# PIP 38:2

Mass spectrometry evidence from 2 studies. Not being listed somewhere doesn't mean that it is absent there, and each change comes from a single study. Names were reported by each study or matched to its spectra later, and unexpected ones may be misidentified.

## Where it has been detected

brain (Mus musculus) [1 study]
colon (Mus musculus) [1 study]
heart (Mus musculus) [1 study]
kidney (Mus musculus) [1 study]
liver (Mus musculus) [1 study]
lung (Mus musculus) [1 study]
pancreas (Mus musculus) [1 study]
skeletal muscle (Mus musculus) [1 study]
small intestine (Mus musculus) [1 study]
spleen (Mus musculus) [1 study]
stomach (Mus musculus) [1 study]
testis (Mus musculus) [1 study]
white adipose tissue (Mus musculus) [1 study]
embryonic fibroblasts (Mus musculus) [1 study]
cerebral cortex (Mus musculus) [1 study]

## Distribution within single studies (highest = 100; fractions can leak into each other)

Mus musculus: kidney 100, brain 93, spleen 62, liver 52, down to testis 12

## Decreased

embryonic brain cortex of C57BL/6N mice | Mboat7 knockout vs heterozygous, at E12.5 | 1.6-fold (n=3)
immortalized mouse embryonic fibroblasts | LPIAT1 knockout vs wild type | 1.9-fold (n=8)

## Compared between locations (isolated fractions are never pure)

Mus musculus | liver vs brain | 1.8-fold lower (n=3)
Mus musculus | white adipose tissue vs liver | 3.4-fold lower (n=3)